ywgA (Uncharacterized protein YwgA), Bacillus subtilis

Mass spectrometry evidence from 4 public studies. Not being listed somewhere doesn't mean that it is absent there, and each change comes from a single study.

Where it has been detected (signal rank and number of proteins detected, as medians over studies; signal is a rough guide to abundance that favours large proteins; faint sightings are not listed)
  cultured cells	rank 980 of 1700 (3 studies, 720 to 1000)
  pellicle biofilm	rank 1600 of 2500 (1 study)

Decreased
  3% ethanol (60 min) vs untreated, in stressosome deletion strain — Bacillus subtilis PY79 cells with clean deletion of rsbRA-rsbS and all other stressosome components — 3.1× (n=3)
  3% ethanol (60 min) vs untreated, in rsbRA/rsbS stop-codon strain — Bacillus subtilis PY79 cells with stop codons in rsbRA and rsbS and deletion of other stressosome components — 2.8× (n=3)
  32 h vs 8 h of biofilm growth — pellicle biofilm of Bacillus subtilis NCIB 3610 — 2.3× (n=3)